**Coatomer subunit gamma (APZ42_033467), Daphnia magna**

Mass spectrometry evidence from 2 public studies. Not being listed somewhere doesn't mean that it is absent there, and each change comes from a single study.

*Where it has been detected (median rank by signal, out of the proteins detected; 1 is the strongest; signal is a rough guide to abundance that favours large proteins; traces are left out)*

gut | rank 690 of 5000 (1 study)
whole organism | rank 570 of 2300 (1 study)
whole body | rank 890 of 4400 (1 study)